# TPK1 – Thiamine pyrophosphokinase 1, Arabidopsis thaliana

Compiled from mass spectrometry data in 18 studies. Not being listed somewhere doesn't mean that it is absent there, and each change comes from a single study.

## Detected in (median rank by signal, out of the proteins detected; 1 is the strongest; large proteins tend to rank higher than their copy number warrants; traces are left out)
- leaf epidermis	rank 1200 of 3700 (1 study)
- leaf epidermis (Arabidopsis thaliana with Fusarium graminearum)	rank 1300 of 3600 (1 study)
- seed	rank 2600 of 7800 (1 study)
- root	rank 2700 of 6600 (5 studies, 2500 to 3600)
- seedling	rank 2800 of 5800 (7 studies, 2400 to 4200)
- shoot	rank 4000 of 6100 (2 studies, 3800 to 4200)
- whole plant	rank 4900 of 7600 (2 studies, 3100 to 6700)

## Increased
- pNHP1 line vs wild type, in leaves of 28-day-old Arabidopsis thaliana plants: 2.7-fold (n=3)
- pNHP2 line vs wild type, in leaves of 28-day-old Arabidopsis thaliana plants: 2.9-fold (n=3)
- Cvi-0 vs Col-0, imbibed seeds, monosomal fraction, in seeds of Arabidopsis thaliana accession Cvi-0 vs seeds of Arabidopsis thaliana accession Col-0: 2.6-fold (n=3)
- carbon starvation vs control with carbon, in Arabidopsis thaliana Col-0 plants: 2.2-fold (n=4)
- nitrogen starvation vs control with nitrogen, in Arabidopsis thaliana Col-0 plants: 2.6-fold (n=4)
- carbon starvation vs control with carbon, in atg5 knockout, in Arabidopsis thaliana plants: 1.7-fold (n=4)
- nitrogen starvation vs control with nitrogen, in atg5 knockout, in Arabidopsis thaliana plants: 3.4-fold (n=4); this study has 3 more such comparisons

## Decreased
- 10 mM KNO3 vs 1 mM KNO3, in nlp7 mutant, in roots of 11-day-old Arabidopsis thaliana seedlings: 1.6-fold (n=4)
- 10 mM KNO3 vs 1 mM KNO3, in anac mutant, in roots of 11-day-old Arabidopsis thaliana seedlings: 1.7-fold (n=3)